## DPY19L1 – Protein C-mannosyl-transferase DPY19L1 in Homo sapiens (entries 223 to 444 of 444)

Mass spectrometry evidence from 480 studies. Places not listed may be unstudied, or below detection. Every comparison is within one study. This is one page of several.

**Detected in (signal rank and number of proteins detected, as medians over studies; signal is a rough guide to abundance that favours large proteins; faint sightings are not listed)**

heart left ventricle	#3900 of 6800 (2 studies, 3200 to 4500)
Huh7 cells (Homo sapiens with SARS coronavirus)	#3800 of 6500 (1 study)
Caco-2 cells	#4000 of 7400 (1 study)
Huh7 cells (Homo sapiens with Severe acute respiratory syndrome coronavirus 2)	#4100 of 7600 (1 study)
LS180 cells	#4900 of 11000 (1 study)
HT-29 cells	#4100 of 7500 (5 studies, 690 to 5400)
Merkel cell carcinoma xenograft tumor (Homo sapiens with Mus musculus)	#4900 of 11000 (1 study)
22Rv1 cells	#3400 of 5100 (1 study)
iPSC-derived neurons	#3900 of 6800 (2 studies, 3600 to 4200)
iPSC-derived cardiomyocytes	#3900 of 6500 (3 studies, 2200 to 4200)
LX-2 cells	#4100 of 7300 (2 studies, 3500 to 4700)
hTERT RPE-1 cells	#4000 of 7100 (3 studies, 2400 to 4500)
LPS141 cells	#3900 of 6600 (1 study)
HFFF-TERT fibroblasts (Homo sapiens with Vaccinia virus)	#4000 of 6900 (2 studies, 3700 to 4300)
colon mucosa	#3400 of 4900 (1 study)
K562 cells	#4100 of 7400 (10 studies, middle half 3100 to 4700)
HepG2 cells	#4200 of 7400 (14 studies, middle half 3300 to 4500)
HFFF-TERT fibroblasts	#4000 of 6900 (2 studies, 3900 to 4200)
A431 cells	#4300 of 8000 (2 studies, 4200 to 4400)
pancreatic tumor	#4400 of 8200 (2 studies, 4200 to 4600)
RD cells	#4300 of 7700 (2 studies, 3100 to 5500)
CD8+ CAR-T cells	#3900 of 6400 (1 study)
HAP1 cells	#4300 of 7800 (4 studies, 2300 to 5700)
HaCaT cells	#4700 of 9000 (2 studies)
SW1463 cells	#4600 of 8600 (1 study)
lung	#4600 of 8800 (3 studies, 3700 to 5500)
induced pluripotent stem cells	#4300 of 7300 (5 studies, 3400 to 5200)
RKO cells	#4200 of 7200 (2 studies, 4200 to 4300)
A375 cells	#4100 of 6800 (7 studies, 1500 to 5500)
THP-1 macrophages (Homo sapiens with Vaccinia virus)	#4300 of 7200 (1 study)
pericytes (Homo sapiens with Human immunodeficiency virus 1 with Severe acute respiratory syndrome coronavirus 2)	#4100 of 6500 (1 study)
fibroblasts	#3900 of 6000 (4 studies, 2900 to 4800)
PNT1A cells	#3700 of 5300 (1 study)
adrenal gland	#4200 of 6900 (2 studies, 3400 to 5100)
medulloblastoma tumor	#4700 of 8300 (1 study)
peripheral blood leukemia cells	#3800 of 5500 (1 study)
urothelial cells (Homo sapiens with BK polyomavirus)	#4400 of 7500 (1 study)
colorectal tumor	#5100 of 10000 (1 study)
A375R cells	#3900 of 5600 (1 study)
293T cells (Homo sapiens with Severe acute respiratory syndrome coronavirus 2)	#4500 of 7600 (1 study)
293T cells	#4500 of 7600 (1 study)
iPSC-derived macrophages	#4400 of 7200 (2 studies, 3500 to 5300)
NB4 cells	#4000 of 6000 (1 study)
urothelial cells	#4500 of 7500 (1 study)
MCF10A cells	#4400 of 7200 (5 studies, 2100 to 5300)
DLD-1 cells	#4900 of 8900 (3 studies, 4400 to 5700)
metastatic pancreatic ductal adenocarcinoma tumor	#4400 of 7000 (1 study)
MEG-01 cells	#4500 of 7300 (2 studies, 4000 to 4900)
jejunal enteroids	#4300 of 6700 (1 study)
pericytes (Homo sapiens with Severe acute respiratory syndrome coronavirus 2)	#4200 of 6500 (1 study)
mesangial cells	#4300 of 6800 (1 study)
ovarian clear cell carcinoma cells	#4100 of 6100 (1 study)
AML cells	#4100 of 6000 (1 study)
SK-MEL-147 cells	#4700 of 8000 (1 study)
intestinal organoid monolayers (Homo sapiens with microbial community)	#4200 of 6300 (1 study)
LNCaP cells	#5000 of 8800 (1 study)
Jurkat cells	#4600 of 7500 (3 studies, 3700 to 5000)
MFM223 and MDA-MB-231 cells	#4500 of 6900 (1 study)
ovarian tumor	#4800 of 7700 (2 studies, 3800 to 5700)
SKOV3-IP1 cells	#4300 of 6300 (1 study)
fibroblasts (Homo sapiens with Human betaherpesvirus 5)	#4500 of 6900 (1 study)
GP2d cells	#4500 of 6700 (1 study)
iPSC-derived midbrain progenitor cells	#4500 of 6700 (1 study)
embryonic stem cells	#5200 of 9000 (3 studies, 4800 to 6300)
iPSC-derived cardiac cells	#4600 of 6800 (1 study)
BT-20 cells	#5000 of 8100 (1 study)
head and neck squamous cell carcinoma tumor	#5400 of 9200 (1 study)
fibroblasts (Homo sapiens with Murine respirovirus)	#4800 of 7300 (1 study)
BT-549 cells	#4900 of 7500 (1 study)
microglia	#4800 of 7200 (1 study)
COR-L24 cells	#5200 of 8500 (1 study)
MCF7 cells	#5000 of 7800 (4 studies, 3900 to 5200)
TT cells	#5100 of 8100 (1 study)
iPSC-derived dopaminergic neurons	#5400 of 8800 (1 study)
iPSC-derived neuronal cells	#5000 of 7600 (1 study)
CD4+ T cells	#5100 of 7700 (2 studies, 4800 to 5300)
LM2 cells	#5000 of 7400 (1 study)
MCF7 and T47D cells	#5100 of 7400 (1 study)
breast	#5000 of 7300 (1 study)
HEK293 Flp-In cells	#5400 of 8400 (1 study)
colon organoids	#5100 of 7500 (1 study)
LS1034 cells	#5300 of 7900 (1 study)
leukemic stem/progenitor cells	#5300 of 7800 (1 study)
trophectoderm-like cells	#5600 of 8600 (1 study)
mobilized peripheral blood CD34+ cells	#5500 of 8300 (1 study)
prefrontal cortex	#5600 of 8500 (1 study)
prostate cancer cells	#6100 of 9600 (1 study)
lymphoma cell lines	#6100 of 9100 (1 study)

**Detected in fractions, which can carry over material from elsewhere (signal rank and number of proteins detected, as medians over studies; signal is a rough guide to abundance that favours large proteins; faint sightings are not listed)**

lung adenocarcinoma cell lines, membranes	#480 of 2200 (1 study)
NLF cells, plasma membrane	#820 of 4300 (1 study)
SHEP21N cells, membranes	#790 of 3200 (1 study)
HEK293T cells, REEP5-positive ER membrane vesicles	#850 of 3700 (1 study)
MM.1S cells, cell surface	#850 of 2900 (1 study)
metastatic melanoma tissue, extracellular vesicles	#1200 of 6000 (1 study)
glioblastoma cells, mitochondria-associated membranes	#1400 of 7500 (1 study)
SH-SY5Y cells, plasma membrane	#1200 of 4600 (1 study)

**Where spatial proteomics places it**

endoplasmic reticulum	Flp-In 293 cells, U2OS cells, liver, HEK293 cells, SGBS adipocytes, iNeurons, A549 cells
endoplasmic reticulum, including peroxisome	HCC827 cells, NCI-H322 cells, U251 cells

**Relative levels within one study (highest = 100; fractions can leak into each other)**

biliary tract cancer cell lines 100, central nervous system cancer cell lines 59, thyroid cancer cells 48, kidney cancer cell lines 39, down to haematopoietic and lymphoid cancer cell lines 14
HCC70 cells 100, HCC1569 cells 61, BT-549 cells 53, MCF7 cells 47, down to SK-BR-3 cells 19
MDA-MB-157 cells 100, CAL-51 cells 84, HCC1143 cells 62, T47D cells 61, down to HCC1419 cells 27
MDA-MB-231 cells 100, BT-549 cells 66, MDA-MB-468 cells 40, SUM185PE cells 39, down to MDA-MB-453 cells 22
embryoid bodies 100, foreskin fibroblasts 96, induced pluripotent stem cells 47
SK-MEL-3 cells 100, RPMI-7951 cells 33, G-361 cells 32, SK-MEL-1 cells 31, down to A375 cells 18
TALL-104 cells 100, COG-LL-394h cells 85, LC4-1 cells 69, PEER cells 67, down to MOLT-3 cells 13
KYSE-270 cells 100, SU.86.86 cells 97, COR-L24 cells 46, TT cells 41
SK-N-AS cells 100, CAL-33 cells 34, HEK293T cells 24, Jurkat cells 18
HCT116 cells 100, U2OS cells 100, RPE1 cells 88, HEK293T cells 41
SNU-387 cells 100, HLE cells 44, Hep3B cells 43, HLF cells 39, down to Huh7 cells 16
NCI-H1975 cells 100, SK-MEL-2 cells 97, LPS141 cells 69, BLM cells 54, down to MCF7 cells 17
AsPC-1 cells 100, PANC-1 cells 73, HPAC cells 58, MIA PaCa-2 cells 7, down to Panc 10.05 cells 3
SNU-387 cells 100, HLE cells 43, Hep3B cells 43, HLF cells 39, down to Huh7 cells 16
GIN31 cells membranes 100, GIN28 cells membranes 45, astrocytes membranes 43, GIN8 cells membranes 38
NOMO-1 cells 100, MOLM-16 cells 80, K562 cells 35
fractions of HEK293T cells: REEP5-positive ER membrane vesicles 100, whole 35, microsomes 32
fractions of MDA-MB-231 cells: motile vesicles 100, large extracellular vesicles 70, blebbisomes 37, small extracellular vesicles 1

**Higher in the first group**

adipogenic differentiation (14 days) vs undifferentiated, in human bone marrow-derived mesenchymal stromal cells expanded in culture: 2.1x (n=5)
day 25 vs day 0 of differentiation, in human cerebral organoids derived from stem cells: 1.3x (n=4)
doxycycline-induced EWSR1-ERG knockdown vs untreated, in human CHLA-25 Ewing sarcoma cells with doxycycline-inducible EWSR1-ERG shRNA: 1.7x (n=3)
cortical organoids (IDMA medium) vs undifferentiated iPSCs, in 10-week cortical organoids differentiated from human induced pluripotent stem cells vs human induced pluripotent stem cells (UCLiOO017-A-1 line): 4.4x (n=3)
cortical organoids (BrainPhys medium) vs undifferentiated iPSCs, in 10-week cortical organoids differentiated from human induced pluripotent stem cells vs human induced pluripotent stem cells (UCLiOO017-A-1 line): 9.3x (n=3)
FBL knockdown vs scrambled control, 96 h, in cultured human cells: 1.6x (n=3)
120 days of differentiation vs undifferentiated stem cells, in human neocortex-derived neuroepithelial stem cell cultures: 3x (n=2)
embryoid bodies vs iPSCs, in embryoid bodies differentiated from human hi12 iPSCs vs human hi12 induced pluripotent stem cells: 2.1x (n=3)
embryoid body differentiation vs undifferentiated stem cells, in embryoid bodies differentiated from human H9 embryonic stem cells vs human H9 embryonic stem cells: 1.6x (n=3)
doxycycline-induced EWSR1-FLI1 knockdown vs untreated, in human EW-1 Ewing sarcoma cells with doxycycline-inducible EWSR1-FLI1 shRNA: 1.6x (n=3)
doxycycline-induced EWSR1-ERG knockdown vs untreated, in human EW-3 Ewing sarcoma cells with doxycycline-inducible EWSR1-ERG shRNA: 2.5x (n=3)
CSC-enriched spheroids in serum-free 3D culture vs adherent parental cells in serum-containing medium, in human HCT116 colorectal cancer cells: 2.4x (n=3)
ATP5F1B knockout vs wild type, in human HEK293 cells: 1.5x (n=3)
chronic heat stress 39 °C for 4 days vs 37 °C, wild type, in human HEK293T cells: 1.6x (n=3)
induced hepatocytes vs iPSCs, both control, in induced hepatocytes differentiated from human iPSCs in culture vs human induced pluripotent stem cells: 2.6x (n=5)
day 2 vs day 0 of neuronal differentiation, in H9 human embryonic stem cells differentiating into induced neurons by NGN2 induction: 1.7x (n=2)
day 4 vs day 0 of neuronal differentiation, in H9 human embryonic stem cells differentiating into induced neurons by NGN2 induction: 1.6x (n=2)
day 6 vs day 0 of neuronal differentiation, in H9 human embryonic stem cells differentiating into induced neurons by NGN2 induction: 1.6x (n=2)
day 8 vs day 0 of neuronal differentiation, in H9 human embryonic stem cells differentiating into induced neurons by NGN2 induction: 1.4x (n=2); this study has 4 more such comparisons
ATG12 knockout vs wild type, in human H9 embryonic stem cell-derived induced neurons at day 20 of differentiation: 1.3x (n=4)
day 7 of neuronal induction vs undifferentiated iPSCs, in human iPSC-derived cells carrying doxycycline-inducible NGN2, cultured feeder-free: 2x (n=3)
day 14 of neuronal induction vs undifferentiated iPSCs, in human iPSC-derived cells carrying doxycycline-inducible NGN2, cultured feeder-free: 3.2x (n=3)
iPSC-derived endothelial cells (day 21) vs undifferentiated iPSCs, in human iPSC-derived endothelial cells vs human induced pluripotent stem cells: 2.2x (n=3)
day 17 of differentiation vs day 0, in human induced pluripotent stem cells differentiated into keratinocytes in culture: 2.1x (n=5)
day 7 of neuronal differentiation vs undifferentiated iPSCs, in human KOLF2.1J iPSCs differentiated into neurons in culture: 2x (n=5)
day 10 of neuronal differentiation vs undifferentiated iPSCs, in human KOLF2.1J iPSCs differentiated into neurons in culture: 2.3x (n=5)
day 14 of neuronal differentiation vs undifferentiated iPSCs, in human KOLF2.1J iPSCs differentiated into neurons in culture: 2.7x (n=5)
day 21 of neuronal differentiation vs undifferentiated iPSCs, in human KOLF2.1J iPSCs differentiated into neurons in culture: 2.5x (n=5)
day 4 of differentiation vs day 0 iPSCs, in human Ff-I01 iPSCs differentiated into hepatocyte-like cells in 2D culture: 2.5x (n=2)
day 7 of differentiation vs day 0 iPSCs, in human Ff-I01 iPSCs differentiated into hepatocyte-like cells in 2D culture: 4.5x (n=3)
day 9 of differentiation vs day 0 iPSCs, in human Ff-I01 iPSCs differentiated into hepatocyte-like cells in 2D culture: 4.3x (n=3)
day 11 of differentiation vs day 0 iPSCs, in human Ff-I01 iPSCs differentiated into hepatocyte-like cells in 2D culture: 4.7x (n=3); this study has 3 more such comparisons
CL1-5 cell line vs CL1-0 cell line, in membrane proteins from human lung adenocarcinoma cell lines: 2x (n=3)
TGF-β1 (10 days) vs untreated, in human MCF10A cells: 1.4x (n=2)
long-term estrogen-deprived (LTED) vs parental, both serum-starved and unstimulated, in human MCF7 breast cancer cells: 1.9x (n=3)
tamoxifen-resistant (TAMR) vs parental, both serum-starved and unstimulated, in human MCF7 breast cancer cells: 1.6x (n=3)
long-term estrogen-deprived (LTED) cells in their own estrogen-free medium vs parental cells in normal medium, in human MCF7 breast cancer cells: 2.4x (n=3)
long-term estrogen deprivation vs parental regular medium, in human MCF7 breast cancer cells: 2.6x (n=3)
TGF-beta (24 h) vs unstimulated, in human NCI-H1975 lung carcinoma cells: 1.6x (n=3)
day 120 vs day 40 in hSYN1::dTomato+ neurons, in hSYN1::dTomato-positive cells FACS-sorted from telencephalic organoids grown from human H9 dual reporter stem cells: 2.7x (n=3)
500 nM brequinar (7 days) vs DMSO, in human PaTu-8902 pancreatic cancer cells: 1.3x (n=3)
PC3 prostate cancer cells vs benign RWPE-1 cells, both in MEM, in human PC3 prostate cancer cells vs human RWPE-1 benign prostate epithelial cells: 2.6x (n=3)
day 8 vs day 0 of neuronal induction, 2D culture, in human ReNcell neural stem cells differentiated into neurons: 1.6x (n=2)
day 18 vs day 0 of neuronal induction, 3D culture, in human ReNcell neural stem cells differentiated into neurons: 1.4x (n=2)
hypoxia vs normoxia, both at pH 7.4, in human SW1222 colorectal cancer cells: 1.6x (n=3)
hypoxia vs normoxia, both at pH 6.4, in human SW1222 colorectal cancer cells: 2.3x (n=3)
day 60 vs day 40, in intact dorsal forebrain-enriched telencephalic organoids grown from human H9 embryonic stem cells: 1.3x (n=3)
prostratin vs untreated, in human U1 promonocytic cells latently infected with HIV-1: 1.4x (n=3)
DON vs untreated, in human U1 promonocytic cells latently infected with HIV-1: 1.3x (n=3)
DON plus prostratin vs untreated, in human U1 promonocytic cells latently infected with HIV-1: 1.4x (n=3)
DON plus prostratin vs untreated, in human U937 promonocytic cells: 1.4x (n=3)

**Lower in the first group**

22Rv1 prostate cancer cells vs benign RWPE-1 cells, both in MEM, in human 22Rv1 prostate cancer cells vs human RWPE-1 benign prostate epithelial cells: 1.9x (n=3)
SARS-CoV-2 infection vs mock, in primary human brain astrocytes cultured from healthy cortical tissue: 1.3x (n=3)
doxycycline-induced EWSR1-FLI1 knockdown vs untreated, in human CHLA-10 Ewing sarcoma cells with doxycycline-inducible EWSR1-FLI1 shRNA: 1.5x (n=3)
gefitinib-resistant HCC827/GR vs parental HCC827, in human HCC827 lung adenocarcinoma cells: 2.1x (n=3)
iPSC 201B7 vs parental dermal fibroblasts, in human induced pluripotent stem cells 201B7 vs human dermal fibroblasts HDF1388 in culture: 3.1x (n=3)
basal-out suspension culture vs Matrigel culture, both in differentiation medium for 6 days, in human jejunal enteroids derived from adult stem cells: 4x (n=4)
apical-out suspension culture vs Matrigel culture, both in differentiation medium for 6 days, in human jejunal enteroids derived from adult stem cells: 3.1x (n=4)
CDS2 knockout vs control sgRNA, in human K562 leukemia cells: 1.5x (n=4)
differentiation day 4 (96 h) vs proliferating myoblasts (day -1), in immortalized human KM155C25 skeletal muscle satellite cells: 1.3x (n=3)
large cell neuroendocrine carcinoma vs adenocarcinoma, in early-stage non-small cell lung cancer tumours: 1.5x (n=10)
formalin-fixed paraffin-embedded vs fresh frozen preservation, in WHO grade I meningioma tumour tissue from patients: 1.6x (n=8)
CAF-induced MDSC vs immature dendritic cells, in monocyte-derived myeloid cells from healthy human blood donors: 2.3x (n=3)
β-boswellic acid (50 µM, 48 h) vs untreated, in human PC-3 prostate cancer cells: 1.6x (n=3)
doxycycline-induced EWSR1-FLI1 knockdown vs untreated, in human POE Ewing sarcoma cells with doxycycline-inducible EWSR1-FLI1 shRNA: 1.8x (n=3)
48 h after enzymatic dissociation vs undissociated monolayer, in human induced pluripotent stem cell-derived retinal pigment epithelium monolayers: 1.4x (n=3)
differentiation for 10 days vs undifferentiated, wild type, in human SH-SY5Y neuroblastoma cells: 1.7x (n=3)
VZV infection (30 h) vs uninfected, in human SK-N-BE2 neuroblastoma cells: quantified only in uninfected (n=4)
32 °C vs 37 °C in non-silencing control cells, in human U-2 OS osteosarcoma cells: 2.1x (n=4)
32 °C vs 37 °C in CPSF6 knockdown cells, in human U-2 OS osteosarcoma cells: 1.8x (n=4)
reconditioning with whole blood vs decellularized, in tissue-engineered human veins: 1.7x (n=15)

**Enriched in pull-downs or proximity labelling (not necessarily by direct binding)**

FLAG-PLIN5 pull-down vs FLAG-β-Gal pull-down, in anti-FLAG pull-downs from human AC16 cardiomyocytes: 11x (n=3)
FLAG-PLIN5(Δ461-463) pull-down vs FLAG-β-Gal pull-down, in anti-FLAG pull-downs from human AC16 cardiomyocytes: 5.4x (n=3)
IL-12alpha co-IP vs empty vector, both UV-irradiated, in co-immunoprecipitates from transfected human cells: 3.5x (n=3)
IL-23alpha co-IP vs empty vector, both UV-irradiated, in co-immunoprecipitates from transfected human cells: 3.7x (n=3)
mEGFP-STXBP5 VAMP-like domain pull-down vs mEGFP alone, in GFP-nanobody pull-downs from human endothelial cells expressing mEGFP-tagged proteins: 2.2x (n=3)
FAM134B BiCAP pull-down vs control vector pull-down, both with Torin 1, in anti-GFP BiCAP pull-downs from human HEK293T cells co-expressing V1 and V2 constructs: quantified only in FAM134B Torin (n=3)
SFB-FAM134B pull-down vs SFB-empty pull-down, both with non-targeting siRNA, in pull-downs of SFB-tagged proteins from human HEK293T cells: quantified only in FAM134B NT (n=3)
PLD3-FLAG pull-down vs untagged PLD3 control, in anti-FLAG pull-downs from human HEK293T cells co-expressing PLD3 and FICD: 10x (n=3)
EMC1-myc (Bpa variants) pull-down vs empty vector control, in anti-myc pull-downs from human HEK293T cells: quantified only in EMC1-myc Bpa (n=4)
ER-tag anti-HA IP vs control-tag IP, in human HEK293T cells expressing EMC3-mScarlet epitope-tag constructs: quantified only in ER IP (n=3)
FRMD3-V5 anti-V5 pull-down vs empty vector anti-V5 pull-down, in anti-V5 immunoprecipitates from human HK-2 cells overexpressing FRMD3-V5 vs anti-V5 immunoprecipitates from human HK-2 cells transduced with empty vector: quantified only in FRMD3-V5 IP (n=3)
mEGFP-SEC22B pull-down vs mEGFP alone pull-down, in GFP-Trap pull-downs from lentivirally transduced human HUVECs: 25x (n=3)
OB-b3 probe (1 µM) vs null probe (20 µM), in biotin-azide Neutravidin pull-downs of photo-crosslinked probe-labelled proteins from human SJSA-1 cells: quantified only in OB-b3 probe (n=4)
OB-b3 probe vs parent compound OB-b alone, in streptavidin-type (NeutrAvidin) enrichment of probe-labelled proteins from human SJSA-1 cells: quantified only in probe (n=4)
NS4A BioID vs negative control, in BioID proximity-labelled proteins from human T-REx HEK293 cells: 23x (n=4)
GFP-FAM134B pull-down vs GFP alone, in anti-GFP pull-downs from human U2OS cells: quantified only in FAM134B DMSO (n=3)

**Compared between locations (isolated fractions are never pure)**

late vs early endosomes, infected without amphotericin B, in Homo sapiens A549 cells: 1.7x lower (n=3)
primary adipocytes vs stromal vascular fraction, in Homo sapiens: 2.7x lower (n=7)
density fraction 7 (mitochondria-enriched EVs) vs fraction 4 (endo-lysosomal-enriched EVs), in extracellular vesicles isolated by density gradient from postmortem brain tissue of individuals with Alzheimer's disease: 2.1x higher (n=8)
membrane/organelle fraction vs cytosol, resting cells, in Homo sapiens CD4+ T cells: 3.9x higher (n=3)
isolated cerebral vessels vs bulk cortical tissue, in cortical brain tissue of healthy adult humans: 2.8x higher (n=4)
fibroblasts vs iPSCs, in Homo sapiens: 2.1x higher (n=3)
foreskin fibroblasts vs H9 embryonic stem cells, in Homo sapiens: 1.5x higher (n=3)
foreskin fibroblasts vs HS980 embryonic stem cells, in Homo sapiens: 1.5x higher (n=3)
nuclear vs cytoplasmic fraction, mock-infected, in Homo sapiens foreskin fibroblasts: 1.8x higher (n=3)
immortalized HCMEC/D3 cells vs primary HBMVEC, in Homo sapiens: 2.2x lower (n=3)
HepG2 cells vs PH5CH hepatocytes, in Homo sapiens: 1.5x lower (n=3)
HT-29 cells vs iPSCs, in Homo sapiens: 1.7x higher (n=3)
HUVECs vs iPSCs, in Homo sapiens: 2.8x higher (n=3)
KURAMOCHI vs CAOV3 cells, in Homo sapiens: 2x lower (n=6)
MoVes vs small EVs, in extracellular vesicles from human MDA-MB-231 breast cancer cells: 64x higher (n=3)
hSYN1::dTomato+ neurons vs SOX2::EGFP+ progenitors at day 90, in Homo sapiens: 1.9x higher (n=3)
hSYN1::dTomato+ neurons vs SOX2::EGFP+ progenitors at day 120, in Homo sapiens: 2.1x higher (n=3)
ductal organoids vs exocrine tissue, in Homo sapiens: quantified only in Ductal organoids (n=2)
whole adipose tissue vs stromal vascular fraction, in Homo sapiens: 1.8x lower (n=7)